Title: Proteasome activator 28 subunit beta, putative (PF3D7_0907700) in Plasmodium falciparum [Q8I374]

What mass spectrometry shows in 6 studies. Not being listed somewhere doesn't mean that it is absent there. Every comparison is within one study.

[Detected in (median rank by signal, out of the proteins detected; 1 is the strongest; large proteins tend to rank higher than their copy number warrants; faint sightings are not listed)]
- cultured cells | #590 of 3800 (2 studies, 440 to 750)
- asexual blood stage (Plasmodium falciparum with Homo sapiens) | #970 of 5900 (1 study)
- stage V gametocytes | #750 of 2300 (1 study)
- gametocytes | #1300 of 4300 (1 study)
- cultured cells (Plasmodium falciparum with Homo sapiens) | #1300 of 2500 (1 study)

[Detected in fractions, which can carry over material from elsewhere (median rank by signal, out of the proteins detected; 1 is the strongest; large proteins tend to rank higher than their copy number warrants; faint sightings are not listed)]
- gametocytes, 45-60% sucrose fraction | #490 of 1700 (1 study)

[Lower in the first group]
- GID1 knockout vs wild type, in Plasmodium falciparum parasites in cultured human red blood cells, whole cell lysate: 1.5x (n=5)
- GID2 knockout vs wild type, in Plasmodium falciparum parasites in cultured human red blood cells, whole cell lysate: 1.6x (n=5)